# Pseudomonas aeruginosa apaG, Protein ApaG [Q9I5U6]

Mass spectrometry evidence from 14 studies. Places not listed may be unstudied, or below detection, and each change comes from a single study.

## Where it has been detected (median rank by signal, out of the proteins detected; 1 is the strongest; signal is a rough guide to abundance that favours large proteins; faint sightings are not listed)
- cultured cells	no. 1100 of 2800 (13 studies, middle half 860 to 1700)
- intracellular in epithelial cells (Pseudomonas aeruginosa with Homo sapiens)	no. 1700 of 4200 (1 study)
- cultured cells (Pseudomonas aeruginosa with Pseudomonas phage phiKZ)	no. 1900 of 3000 (2 studies, 1600 to 2100)

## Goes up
- oxaborole-resistant mutant 5 vs wild type — Pseudomonas aeruginosa cultured in LB medium to early stationary phase — 2.9x (n=4)
- oxaborole-resistant mutant 7 vs wild type — Pseudomonas aeruginosa cultured in LB medium to early stationary phase — 2.9x (n=4)
- oxaborole-resistant mutant 10 vs wild type — Pseudomonas aeruginosa cultured in LB medium to early stationary phase — 2.9x (n=4)
- oxaborole-resistant mutant 11 vs wild type — Pseudomonas aeruginosa cultured in LB medium to early stationary phase — 3.2x (n=4)
- nutrient-replete growth vs 48 h nitrogen starvation — Pseudomonas aeruginosa UCBPP-PA14 cells in MOPS minimal medium — 3x (n=4)

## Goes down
- carbenicillin (4 h) vs untreated 4 h control — Pseudomonas aeruginosa clinical isolate LESB58 grown in cation-adjusted Mueller-Hinton broth — 2x (n=4)
- piperacillin (4 h) vs untreated 4 h control — Pseudomonas aeruginosa clinical isolate LESB58 grown in cation-adjusted Mueller-Hinton broth — 1.7x (n=4)